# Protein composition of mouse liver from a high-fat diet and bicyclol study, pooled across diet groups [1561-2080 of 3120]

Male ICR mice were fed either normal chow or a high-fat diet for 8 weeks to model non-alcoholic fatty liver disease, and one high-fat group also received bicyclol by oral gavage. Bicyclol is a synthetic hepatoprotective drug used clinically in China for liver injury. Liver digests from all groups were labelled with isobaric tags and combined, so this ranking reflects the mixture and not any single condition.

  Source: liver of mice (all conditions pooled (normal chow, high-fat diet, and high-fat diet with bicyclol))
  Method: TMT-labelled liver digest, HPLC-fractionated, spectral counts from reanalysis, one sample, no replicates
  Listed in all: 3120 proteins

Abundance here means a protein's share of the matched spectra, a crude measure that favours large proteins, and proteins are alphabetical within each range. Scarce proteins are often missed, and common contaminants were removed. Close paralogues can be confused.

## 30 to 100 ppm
  Abca1 Phospholipid-transporting ATPase ABCA1
  Abcc3 ATP-binding cassette sub-family C member 3
  Abcg2 Broad substrate specificity ATP-binding cassette transporter ABCG2
  Abhd12 Lysophosphatidylserine lipase ABHD12
  Abraxas2 BRISC complex subunit Abraxas 2
  Acot2 Acyl-coenzyme A thioesterase 2, mitochondrial
  Acot8 Acyl-coenzyme A thioesterase 8
  Acox3 Peroxisomal acyl-coenzyme A oxidase 3
  Acsl4 Long-chain-fatty-acid--CoA ligase 4
  Actr1a Alpha-centractin
  Ada Adenosine deaminase
  Ado 2-aminoethanethiol dioxygenase
  Adprs ADP-ribosylhydrolase ARH3
  Adrm1 Proteasomal ubiquitin receptor ADRM1
  Adsl Adenylosuccinate lyase
  Adss1 Adenylosuccinate synthetase isozyme 1
  Agpat2 1-acyl-sn-glycerol-3-phosphate acyltransferase beta
  Agpat3 1-acyl-sn-glycerol-3-phosphate acyltransferase gamma
  Aimp2 Aminoacyl tRNA synthase complex-interacting multifunctional protein 2
  Akap1 A-kinase anchor protein 1, mitochondrial
  Alcam CD166 antigen
  Aldoc Fructose-bisphosphate aldolase C
  Alyref THO complex subunit 4
  Amt Aminomethyltransferase, mitochondrial
  Amy2a5 Pancreatic alpha-amylase 2a5
  Ank1 Ankyrin-1
  Ankfy1 Rabankyrin-5
  Anxa3 Annexin A3
  Ap1g1 AP-1 complex subunit gamma-1
  Ap3d1 AP-3 complex subunit delta-1
  Apip Methylthioribulose-1-phosphate dehydratase
  Aprt Adenine phosphoribosyltransferase
  Araf Serine/threonine-protein kinase A-Raf
  Arf5 ADP-ribosylation factor 5
  Arf6 ADP-ribosylation factor 6
  Arglu1 Arginine and glutamate-rich protein 1
  Arhgef12 Rho guanine nucleotide exchange factor 12
  Arih1 E3 ubiquitin-protein ligase ARIH1
  Armc1 Armadillo repeat-containing protein 1
  Arpc5l Actin-related protein 2/3 complex subunit 5-like protein
  Asah1 Acid ceramidase
  Aspa Aspartoacylase
  Aspscr1 Tether containing UBX domain for GLUT4
  Atg7 Ubiquitin-like modifier-activating enzyme ATG7
  Atp5f1e ATP synthase F(1) complex subunit epsilon, mitochondrial
  Atp5if1 ATPase inhibitor, mitochondrial
  Atp6v1d V-type proton ATPase subunit D
  Atp6v1e1 V-type proton ATPase subunit E 1
  Atp6v1g1 V-type proton ATPase subunit G 1
  Atxn2l Ataxin-2-like protein
  Azgp1 Zinc-alpha-2-glycoprotein
  Bclaf1 Bcl-2-associated transcription factor 1
  Bin1 Myc box-dependent-interacting protein 1
  Bnip1 Vesicle transport protein SEC20
  Bola1 BolA-like protein 1
  Brk1 Protein BRICK1
  C1qbp Complement component 1 Q subcomponent-binding protein, mitochondrial
  Cad Multifunctional protein CAD
  Capn1 Calpain-1 catalytic subunit
  Cask Peripheral plasma membrane protein CASK
  Casp8 Caspase-8
  Cast Calpastatin
  Cbx3 Chromobox protein homolog 3
  Ccdc22 Coiled-coil domain-containing protein 22
  Ccdc51 Mitochondrial potassium channel
  Cd2ap CD2-associated protein
  Cd302 CD302 antigen
  Cd38 ADP-ribosyl cyclase/cyclic ADP-ribose hydrolase 1
  Cdc5l Cell division cycle 5-like protein
  Cdh2 Cadherin-2
  Cdo1 Cysteine dioxygenase type 1
  Cds2 Phosphatidate cytidylyltransferase 2
  Cfl2 Cofilin-2
  Cgnl1 Cingulin-like protein 1
  Chchd1 Small ribosomal subunit protein mS37
  Chd4 Chromodomain-helicase-DNA-binding protein 4
  Cherp Calcium homeostasis endoplasmic reticulum protein
  Chmp4b Charged multivesicular body protein 4b
  Chmp5 Charged multivesicular body protein 5
  Chp1 Calcineurin B homologous protein 1
  Ckap5 Cytoskeleton-associated protein 5
  Ckm Creatine kinase M-type
  Clmn Calmin
  Clpb Mitochondrial disaggregase
  Cmtr1 Cap-specific mRNA (nucleoside-2'-O-)-methyltransferase 1
  Cnp 2',3'-cyclic-nucleotide 3'-phosphodiesterase
  Coa6 Cytochrome c oxidase assembly factor 6 homolog
  Col18a1 Collagen alpha-1(XVIII) chain
  Col1a2 Collagen alpha-2(I) chain
  Col4a1 Collagen alpha-1(IV) chain
  Colgalt1 Procollagen galactosyltransferase 1
  Cops7a COP9 signalosome complex subunit 7a
  Cops8 COP9 signalosome complex subunit 8
  Coq5 2-methoxy-6-polyprenyl-1,4-benzoquinol methylase, mitochondrial
  Coq6 Ubiquinone biosynthesis monooxygenase COQ6, mitochondrial
  Coro7 Coronin-7
  Cox7c Cytochrome c oxidase subunit 7C, mitochondrial
  Cpsf6 Cleavage and polyadenylation specificity factor subunit 6
  Creg1 Protein CREG1
  Creld1 Protein disulfide isomerase Creld1
  Crk Adapter molecule crk
  Cryl1 Lambda-crystallin homolog
  Csnk2a1 Casein kinase II subunit alpha
  Csnk2b Casein kinase II subunit beta
  Ctsf Cathepsin F
  Cul1 Cullin-1
  Cul2 Cullin-2
  Cul4a Cullin-4A
  Cuta Protein CutA
  Cxadr Coxsackievirus and adenovirus receptor homolog
  Cyp46a1 Cholesterol 24-hydroxylase
  Czib CXXC motif containing zinc binding protein
  D2hgdh D-2-hydroxyglutarate dehydrogenase, mitochondrial
  Dap3 Small ribosomal subunit protein mS29
  Dazap1 DAZ-associated protein 1
  Dcps m7GpppX diphosphatase
  Dctn1 Dynactin subunit 1
  Ddx19a ATP-dependent RNA helicase DDX19A
  Ddx21 Nucleolar RNA helicase 2
  Denr Density-regulated protein
  Deptor DEP domain-containing mTOR-interacting protein
  Des Desmin
  Dgat1 Diacylglycerol O-acyltransferase 1
  Dhcr24 Delta(24)-sterol reductase
  Dhrs11 Dehydrogenase/reductase SDR family member 11
  Dhrs3 Short-chain dehydrogenase/reductase 3
  Dhrs7 Dehydrogenase/reductase SDR family member 7
  Dhx58 ATP-dependent RNA helicase DHX58
  Dis3 Exosome complex exonuclease RRP44
  Dkc1 H/ACA ribonucleoprotein complex subunit DKC1
  Dlg1 Disks large homolog 1
  Dnajb12 DnaJ homolog subfamily B member 12
  Dpm3 Dolichol-phosphate mannosyltransferase subunit 3
  Dpp4 Dipeptidyl peptidase 4
  Dpp7 Dipeptidyl peptidase 2
  Dsc2 Desmocollin-2
  Dsg2 Desmoglein-2
  Dtx3l E3 ubiquitin-protein ligase DTX3L
  Dusp3 Dual specificity protein phosphatase 3
  Ece1 Endothelin-converting enzyme 1
  Ecm1 Extracellular matrix protein 1
  Ecpas Proteasome adapter and scaffold protein ECM29
  Ecsit Evolutionarily conserved signaling intermediate in Toll pathway, mitochondrial
  Edf1 Endothelial differentiation-related factor 1
  Efl1 Elongation factor-like GTPase 1
  Eftud2 116 kDa U5 small nuclear ribonucleoprotein component
  Ehd4 EH domain-containing protein 4
  Eif2ak2 Interferon-induced, double-stranded RNA-activated protein kinase
  Eif2b4 Translation initiation factor eIF2B subunit delta
  Eif2s3y Eukaryotic translation initiation factor 2 subunit 3, Y-linked
  Eif3f Eukaryotic translation initiation factor 3 subunit F
  Eif3g Eukaryotic translation initiation factor 3 subunit G
  Eif3k Eukaryotic translation initiation factor 3 subunit K
  Eif4a3 Eukaryotic initiation factor 4A-III
  Eif4g3 Eukaryotic translation initiation factor 4 gamma 3
  Elavl1 ELAV-like protein 1
  Emc3 ER membrane protein complex subunit 3
  Emc4 ER membrane protein complex subunit 4
  Emc8 ER membrane protein complex subunit 8
  Emilin1 EMILIN-1
  Eml4 Echinoderm microtubule-associated protein-like 4
  Epb41l5 Band 4.1-like protein 5
  Eps8l2 Epidermal growth factor receptor kinase substrate 8-like protein 2
  Ergic1 Endoplasmic reticulum-Golgi intermediate compartment protein 1
  Erlec1 Endoplasmic reticulum lectin 1
  Eva1a Protein eva-1 homolog A
  Ezr Ezrin
  F9 Coagulation factor IX
  Fads1 Acyl-CoA (8-3)-desaturase
  Fads2 Acyl-CoA 6-desaturase
  Fahd1 Oxaloacetate tautomerase FAHD1, mitochondrial
  Fam107b Protein FAM107B
  Fam162a Protein FAM162A
  Farp1 FERM, ARHGEF and pleckstrin domain-containing protein 1
  Fbxo6 F-box only protein 6
  Fcgrt IgG receptor FcRn large subunit p51
  Fcsk L-fucose kinase
  Fetub Fetuin-B
  Fhl1 Four and a half LIM domains protein 1
  Fis1 Mitochondrial fission 1 protein
  Fkbp11 Peptidyl-prolyl cis-trans isomerase FKBP11
  Fkbp15 FK506-binding protein 15
  Flot1 Flotillin-1
  Flot2 Flotillin-2
  Fth1 Ferritin heavy chain
  Fubp1 Far upstream element-binding protein 1
  Fyco1 FYVE and coiled-coil domain-containing protein 1
  Gamt Guanidinoacetate N-methyltransferase
  Ganc Neutral alpha-glucosidase C
  Gfpt1 Glutamine--fructose-6-phosphate aminotransferase [isomerizing] 1
  Gfus GDP-L-fucose synthase
  Ggcx Vitamin K-dependent gamma-carboxylase
  Gjb1 Gap junction beta-1 protein
  Gls2 Glutaminase liver isoform, mitochondrial
  Gna11 Guanine nucleotide-binding protein subunit alpha-11
  Gna13 Guanine nucleotide-binding protein subunit alpha-13
  Gnaq Guanine nucleotide-binding protein G(q) subunit alpha
  Gng12 Guanine nucleotide-binding protein G(I)/G(S)/G(O) subunit gamma-12
  Gns N-acetylglucosamine-6-sulfatase
  Golga4 Golgin subfamily A member 4
  Gprin3 G protein-regulated inducer of neurite outgrowth 3
  Gps1 COP9 signalosome complex subunit 1
  Gstm4 Glutathione S-transferase Mu 4
  Gstm6 Glutathione S-transferase Mu 6
  Gstt2 Glutathione S-transferase theta-2
  H1-5 Histone H1.5
  Hacd3 Very-long-chain (3R)-3-hydroxyacyl-CoA dehydratase 3
  Hccs Holocytochrome c-type synthase
  Hcls1 Hematopoietic lineage cell-specific protein
  Hectd1 E3 ubiquitin-protein ligase HECTD1
  Herpud1 Homocysteine-responsive endoplasmic reticulum-resident ubiquitin-like domain member 1 protein
  Hexb Beta-hexosaminidase subunit beta
  Hk1 Hexokinase-1
  Hm13 Signal peptide peptidase
  Hmgn5 High mobility group nucleosome-binding domain-containing protein 5
  Hmox2 Heme oxygenase 2
  Hnrnpll Heterogeneous nuclear ribonucleoprotein L-like
  Hnrnpul1 Heterogeneous nuclear ribonucleoprotein U-like protein 1
  Hook3 Protein Hook homolog 3
  Hpcal1 Hippocalcin-like protein 1
  Hpn Serine protease hepsin
  Hspb1 Heat shock protein beta-1
  Huwe1 E3 ubiquitin-protein ligase HUWE1
  Igbp1 Immunoglobulin-binding protein 1
  Ighg1 Ig gamma-1 chain C region, membrane-bound form
  Ighm Immunoglobulin heavy constant mu
  Igkc Immunoglobulin kappa constant
  Impdh2 Inosine-5'-monophosphate dehydrogenase 2
  Inf2 Inverted formin-2
  Itga1 Integrin alpha-1
  Itih1 Inter-alpha-trypsin inhibitor heavy chain H1
  Itih2 Inter-alpha-trypsin inhibitor heavy chain H2
  Itm2b Integral membrane protein 2B
  Itpa Inosine triphosphate pyrophosphatase
  Itpr1 Inositol 1,4,5-trisphosphate-gated calcium channel ITPR1
  Jpt2 Jupiter microtubule associated homolog 2
  Lamc1 Laminin subunit gamma-1
  Larp1 La-related protein 1
  Larp4 La-related protein 4
  Larp4b La-related protein 4B
  Lbr Delta(14)-sterol reductase LBR
  Ldhb L-lactate dehydrogenase B chain
  Ldlr Low-density lipoprotein receptor
  Lgmn Legumain
  Lin7c Protein lin-7 homolog C
  Lipa Lysosomal acid lipase/cholesteryl ester hydrolase
  Lmf1 Lipase maturation factor 1
  Lrrfip1 Leucine-rich repeat flightless-interacting protein 1
  Lsr Lipolysis-stimulated lipoprotein receptor
  Luc7l Putative RNA-binding protein Luc7-like 1
  Lyn Tyrosine-protein kinase Lyn
  Lypla2 Acyl-protein thioesterase 2
  Magoh Protein mago nashi homolog
  Magt1 Dolichyl-diphosphooligosaccharide--protein glycosyltransferase subunit MAGT1
  Man2b1 Lysosomal alpha-mannosidase
  Map2k2 Dual specificity mitogen-activated protein kinase kinase 2
  Mapk1 Mitogen-activated protein kinase 1
  Mapk14 Mitogen-activated protein kinase 14
  Marcksl1 MARCKS-related protein
  Mcat Malonyl-CoA-acyl carrier protein transacylase, mitochondrial
  Mcee Methylmalonyl-CoA epimerase, mitochondrial
  Metap2 Methionine aminopeptidase 2
  Mfn2 Mitofusin-2
  Mindy1 Ubiquitin carboxyl-terminal hydrolase MINDY-1
  Mipep Mitochondrial intermediate peptidase
  Mmab Corrinoid adenosyltransferase MMAB
  Mocos Molybdenum cofactor sulfurase
  Mocs2 Molybdopterin synthase sulfur carrier subunit
  Mpi Mannose-6-phosphate isomerase
  Mrpl1 Large ribosomal subunit protein uL1m
  Mrpl22 Large ribosomal subunit protein uL22m
  Mrpl37 Large ribosomal subunit protein mL37
  Mrpl41 Large ribosomal subunit protein mL41
  Mrpl44 Large ribosomal subunit protein mL44
  Mrpl46 Large ribosomal subunit protein mL46
  Mrpl48 Large ribosomal subunit protein mL48
  Mrps15 Small ribosomal subunit protein uS15m
  Mrps21 Small ribosomal subunit protein bS21m
  Mrps23 Small ribosomal subunit protein mS23
  Mrps26 Small ribosomal subunit protein mS26
  Mrps31 Small ribosomal subunit protein mS31
  Mrps35 Small ribosomal subunit protein mS35
  Mrps7 Small ribosomal subunit protein uS7m
  Mrrf Ribosome-recycling factor, mitochondrial
  Mtap S-methyl-5'-thioadenosine phosphorylase
  Mthfs 5-formyltetrahydrofolate cyclo-ligase
  Mup20 Major urinary protein 20
  Mycbp c-Myc-binding protein
  Myl11 Myosin regulatory light chain 11
  Nap1l1 Nucleosome assembly protein 1-like 1
  Napg Gamma-soluble NSF attachment protein
  Nat2 Arylamine N-acetyltransferase 2
  Nat8f1 N-acetyltransferase 8F1
  Ncln BOS complex subunit NCLN
  Ndufa6 NADH dehydrogenase [ubiquinone] 1 alpha subcomplex subunit 6
  Ndufaf2 NADH dehydrogenase [ubiquinone] 1 alpha subcomplex assembly factor 2
  Ndufaf4 NADH dehydrogenase [ubiquinone] 1 alpha subcomplex assembly factor 4
  Ndufb6 NADH dehydrogenase [ubiquinone] 1 beta subcomplex subunit 6
  Nebl LIM zinc-binding domain-containing Nebulette
  Nenf Neudesin
  Nfu1 NFU1 iron-sulfur cluster scaffold homolog, mitochondrial
  Nherf2 Na(+)/H(+) exchange regulatory cofactor NHE-RF2
  Nln Neurolysin, mitochondrial
  Nme3 Nucleoside diphosphate kinase 3
  Nmi N-myc-interactor
  Nmral1 NmrA-like family domain-containing protein 1
  Nolc1 Nucleolar and coiled-body phosphoprotein 1
  Nop16 Nucleolar protein 16
  Nr3c1 Glucocorticoid receptor
  Nrdc Nardilysin
  Nt5c 5'(3')-deoxyribonucleotidase, cytosolic type
  Nt5c3a Cytosolic 5'-nucleotidase 3A
  Nub1 NEDD8 ultimate buster 1
  Nup210 Nuclear pore membrane glycoprotein 210
  Nup214 Nuclear pore complex protein Nup214
  Nup98 Nuclear pore complex protein Nup98-Nup96
  Ociad1 OCIA domain-containing protein 1
  Odr4 Protein odr-4 homolog
  Ogfr Opioid growth factor receptor
  Ogt UDP-N-acetylglucosamine--peptide N-acetylglucosaminyltransferase 110 kDa subunit
  Os9 Protein OS-9
  Oxr1 Oxidation resistance protein 1
  Oxsm 3-oxoacyl-[acyl-carrier-protein] synthase, mitochondrial
  Pafah1b1 Platelet-activating factor acetylhydrolase IB subunit beta
  Pafah2 Platelet-activating factor acetylhydrolase 2, cytoplasmic
  Pak2 Serine/threonine-protein kinase PAK 2
  Palld Palladin
  Palmd Palmdelphin
  Papss1 Bifunctional 3'-phosphoadenosine 5'-phosphosulfate synthase 1
  Parp3 Protein mono-ADP-ribosyltransferase PARP3
  Pdcd5 Programmed cell death protein 5
  Pds5a Sister chromatid cohesion protein PDS5 homolog A
  Pelo Protein pelota homolog
  Pfas Phosphoribosylformylglycinamidine synthase
  Pfkl ATP-dependent 6-phosphofructokinase, liver type
  Pgam5 Serine/threonine-protein phosphatase PGAM5, mitochondrial
  Pgm2 Phosphopentomutase
  Pgp Glycerol-3-phosphate phosphatase
  Pgrmc2 Membrane-associated progesterone receptor component 2
  Phpt1 14 kDa phosphohistidine phosphatase
  Pik3ap1 Phosphoinositide 3-kinase adapter protein 1
  Pisd Phosphatidylserine decarboxylase proenzyme, mitochondrial
  Pla2g12b Group XIIB secretory phospholipase A2-like protein
  Pla2g15 Lysosomal phospholipase A and acyltransferase
  Plbd1 Phospholipase B-like 1
  Pnn Pinin
  Pnpla8 Calcium-independent phospholipase A2-gamma
  Pon2 Serum paraoxonase/arylesterase 2
  Ppcs Phosphopantothenate--cysteine ligase
  Ppm1a Protein phosphatase 1A
  Ppm1k Protein phosphatase Mn(2+)-dependent 1K
  Ppp2r2a Serine/threonine-protein phosphatase 2A 55 kDa regulatory subunit B alpha isoform
  Prelp Prolargin
  Prkag1 5'-AMP-activated protein kinase subunit gamma-1
  Prorsd1 Prolyl-tRNA synthetase associated domain-containing protein 1
  Prpf40a Pre-mRNA-processing factor 40 homolog A
  Prpf6 Pre-mRNA-processing factor 6
  Prpsap1 Phosphoribosyl pyrophosphate synthase-associated protein 1
  Prrc2a Protein PRRC2A
  Psip1 PC4 and SFRS1-interacting protein
  Psmb3 Proteasome subunit beta type-3
  Psmb9 Proteasome subunit beta type-9
  Psmg1 Proteasome assembly chaperone 1
  Ptgs1 Prostaglandin G/H synthase 1
  Ptpn11 Tyrosine-protein phosphatase non-receptor type 11
  Ptpn23 Tyrosine-protein phosphatase non-receptor type 23
  Ptprf Receptor-type tyrosine-protein phosphatase F
  Ptrh2 Peptidyl-tRNA hydrolase 2, mitochondrial
  Purb Transcriptional regulator protein Pur-beta
  Pym1 Partner of Y14 and mago
  Q8VE95 UPF0598 protein C8orf82 homolog
  Rab10 Ras-related protein Rab-10
  Rab5c Ras-related protein Rab-5C
  Rabep1 Rab GTPase-binding effector protein 1
  Rai14 Ankycorbin
  Raly RNA-binding protein Raly
  Ranbp3 Ran-binding protein 3
  Rangap1 Ran GTPase-activating protein 1
  Rap1b Ras-related protein Rap-1b
  Rap1gds1 Rap1 GTPase-GDP dissociation stimulator 1
  Rbbp4 Histone-binding protein RBBP4
  Rbbp9 Serine hydrolase RBBP9
  Rdh14 Retinol dehydrogenase 14
  Rexo2 Oligoribonuclease, mitochondrial
  Rhot1 Mitochondrial Rho GTPase 1
  Rnf114 E3 ubiquitin-protein ligase RNF114
  Rnf213 E3 ubiquitin-protein ligase RNF213
  Rnpep Aminopeptidase B
  Rpl22l1 Ribosomal protein eL22-like 1
  Rplp1 Large ribosomal subunit protein P1
  Rps15 Small ribosomal subunit protein uS19
  Rras2 Ras-related protein R-Ras2
  Rtn4ip1 NAD(P)H oxidoreductase RTN4IP1, mitochondrial
  Rufy1 RUN and FYVE domain-containing protein 1
  Rufy3 Protein RUFY3
  Ruvbl1 RuvB-like 1
  Saraf Store-operated calcium entry-associated regulatory factor
  Sart1 U4/U6.U5 tri-snRNP-associated protein 1
  Scamp3 Secretory carrier-associated membrane protein 3
  Scarb2 Lysosome membrane protein 2
  Scyl1 N-terminal kinase-like protein
  Sec11a Signal peptidase complex catalytic subunit SEC11A
  Sec23b Protein transport protein Sec23B
  Sec23ip SEC23-interacting protein
  Selenof Selenoprotein F
  Sephs1 Selenide, water dikinase 1
  Serpinf2 Alpha-2-antiplasmin
  Serpinh1 Serpin H1
  Sf1 Splicing factor 1
  Sf3a1 Splicing factor 3A subunit 1
  Sf3a3 Splicing factor 3A subunit 3
  Sfxn5 Sideroflexin-5
  Sh3bgrl Adapter Sh3bgrl
  Shtn1 Shootin-1
  Slc1a2 Excitatory amino acid transporter 2
  Slc22a1 Solute carrier family 22 member 1
  Slc25a11 Mitochondrial 2-oxoglutarate/malate carrier protein
  Slc25a42 Mitochondrial coenzyme A transporter SLC25A42
  Slc29a1 Equilibrative nucleoside transporter 1
  Slc38a3 Sodium-coupled neutral amino acid transporter 3
  Slc6a13 Sodium- and chloride-dependent GABA transporter 2
  Slco2b1 Solute carrier organic anion transporter family member 2B1
  Smc3 Structural maintenance of chromosomes protein 3
  Smu1 WD40 repeat-containing protein SMU1
  Snap47 Synaptosomal-associated protein 47
  Snrpa1 U2 small nuclear ribonucleoprotein A'
  Snrpe Small nuclear ribonucleoprotein E
  Snx1 Sorting nexin-1
  Snx7 Sorting nexin-7
  Son Protein SON
  Spag9 C-Jun-amino-terminal kinase-interacting protein 4
  Spcs3 Signal peptidase complex subunit 3
  Sphk2 Sphingosine kinase 2
  Sqstm1 Sequestosome-1
  Sra1 Steroid receptor RNA activator 1
  Sri Sorcin
  Srm Spermidine synthase
  Srrm1 Serine/arginine repetitive matrix protein 1
  Srrm2 Serine/arginine repetitive matrix protein 2
  Srsf10 Serine/arginine-rich splicing factor 10
  Srsf4 Serine/arginine-rich splicing factor 4
  Srsf7 Serine/arginine-rich splicing factor 7
  Srsf9 Serine/arginine-rich splicing factor 9
  Ssb Lupus La protein homolog
  Stard5 StAR-related lipid transfer protein 5
  Stat3 Signal transducer and activator of transcription 3
  Stau1 Double-stranded RNA-binding protein Staufen homolog 1
  Steap4 Metalloreductase STEAP4
  Stim1 Stromal interaction molecule 1
  Stk24 Serine/threonine-protein kinase 24
  Sts Steryl-sulfatase
  Stub1 E3 ubiquitin-protein ligase CHIP
  Stx4 Syntaxin-4
  Stx5 Syntaxin-5
  Stx7 Syntaxin-7
  Stxbp1 Syntaxin-binding protein 1
  Sub1 Activated RNA polymerase II transcriptional coactivator p15
  Sugct Succinyl-CoA:glutarate CoA-transferase
  Sumo2 Small ubiquitin-related modifier 2
  Synj2bp Synaptojanin-2-binding protein
  Taco1 Translational activator of cytochrome c oxidase 1
  Tagln Transgelin
  Tap1 Antigen peptide transporter 1
  Tapbpl Tapasin-related protein
  Tars2 Threonine--tRNA ligase, mitochondrial
  Tcea1 Transcription elongation factor A protein 1
  Tcerg1 Transcription elongation regulator 1
  Tcf25 Ribosome quality control complex subunit TCF25
  Tfr2 Transferrin receptor protein 2
  Tgtp2 T-cell-specific guanine nucleotide triphosphate-binding protein 2
  Thop1 Thimet oligopeptidase
  Thrsp Thyroid hormone-inducible hepatic protein
  Thtpa Thiamine-triphosphatase
  Timm29 Mitochondrial import inner membrane translocase subunit Tim29
  Tjp3 Tight junction protein ZO-3
  Tlcd4 TLC domain-containing protein 4
  Tm9sf4 Transmembrane 9 superfamily member 4
  Tmed2 Transmembrane emp24 domain-containing protein 2
  Tmem109 Voltage-gated monoatomic cation channel TMEM109
  Tmem126a Transmembrane protein 126A
  Tmx2 Thioredoxin-related transmembrane protein 2
  Tnpo1 Transportin-1
  Top1 DNA topoisomerase 1
  Tor1a Torsin-1A
  Tra2b Transformer-2 protein homolog beta
  Trim14 Tripartite motif-containing protein 14
  Trmt112 Multifunctional methyltransferase subunit TRM112-like protein
  Tsc22d1 TSC22 domain family protein 1
  Tsn Translin
  Tspan31 Tetraspanin-31
  Txlna Alpha-taxilin
  Ube2m NEDD8-conjugating enzyme Ubc12
  Ubqln1 Ubiquilin-1
  Ubr3 E3 ubiquitin-protein ligase UBR3
  Ubxn4 UBX domain-containing protein 4
  Uchl5 Ubiquitin carboxyl-terminal hydrolase isozyme L5
  Ufsp2 Ufm1-specific protease 2
  Ugt1a6 UDP-glucuronosyltransferase 1A6
  Umps Uridine 5'-monophosphate synthase
  Uqcc2 Ubiquinol-cytochrome c reductase complex assembly factor 2
  Usp15 Ubiquitin carboxyl-terminal hydrolase 15
  Vac14 Protein VAC14 homolog
  Vamp8 Vesicle-associated membrane protein 8
  Vps36 Vacuolar protein-sorting-associated protein 36
  Vps4b Vacuolar protein sorting-associated protein 4B
  Vti1b Vesicle transport through interaction with t-SNAREs homolog 1B
  Washc2 WASH complex subunit 2
  Wdr5 WD repeat-containing protein 5
  Wrnip1 ATPase WRNIP1
  Xpnpep1 Xaa-Pro aminopeptidase 1
  Xpo7 Exportin-7
  Xrn2 5'-3' exoribonuclease 2
  Yars2 Tyrosine--tRNA ligase, mitochondrial
  Zc3h11a Zinc finger CCCH domain-containing protein 11A
  Zc3h15 Zinc finger CCCH domain-containing protein 15
  Zc3h18 Zinc finger CCCH domain-containing protein 18
  Zfyve1 Zinc finger FYVE domain-containing protein 1
  Znf598 E3 ubiquitin-protein ligase ZNF598
  Znf638 Zinc finger protein 638
  Znf706 Zinc finger protein 706